# SYN2 (Synapsin-2), Macaca mulatta

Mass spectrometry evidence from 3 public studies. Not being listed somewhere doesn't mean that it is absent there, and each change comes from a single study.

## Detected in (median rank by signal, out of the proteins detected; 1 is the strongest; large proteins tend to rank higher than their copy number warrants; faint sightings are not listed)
- hippocampus  rank 97 of 5800 (1 study)
- superior temporal gyrus  rank 110 of 6000 (1 study)
- entorhinal cortex  rank 65 of 1300 (1 study)
- supramarginal gyrus  rank 140 of 6200 (1 study)
- frontal pole  rank 150 of 6000 (1 study)
- hypothalamus  rank 170 of 6100 (1 study)
- dorsolateral prefrontal cortex  rank 90 of 1100 (1 study)
- primary visual cortex  rank 180 of 1200 (1 study)
- cecum  rank 1800 of 6500 (1 study)
- heart  rank 1800 of 3300 (1 study)
- stomach  rank 2700 of 6600 (1 study)
- uterus  rank 2500 of 4800 (1 study)
- aortic arch  rank 2600 of 4800 (1 study)
- adrenal gland  rank 3900 of 7100 (1 study)

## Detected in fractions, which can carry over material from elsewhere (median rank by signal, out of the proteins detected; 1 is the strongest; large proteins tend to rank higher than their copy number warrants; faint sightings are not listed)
- prefrontal cortex, heat-stable fraction  rank 270 of 1200 (1 study)